## Glycine max LOC100527385 (60S acidic ribosomal protein P3) [C6T463]

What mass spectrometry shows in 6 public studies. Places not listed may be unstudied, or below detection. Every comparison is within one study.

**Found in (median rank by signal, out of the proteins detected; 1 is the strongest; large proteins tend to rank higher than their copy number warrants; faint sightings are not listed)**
- alternative protein food — #660 of 4300 (1 study)
- miso (microbial community with Glycine max) — #350 of 1200 (1 study)
- leaf — #690 of 4500 (2 studies, 280 to 1100)
- tofu — #390 of 1300 (1 study)
- root — #860 of 5500 (1 study)
- tempeh (microbial community with Glycine max) — #450 of 1100 (1 study)
- radicle — #780 of 3100 (1 study)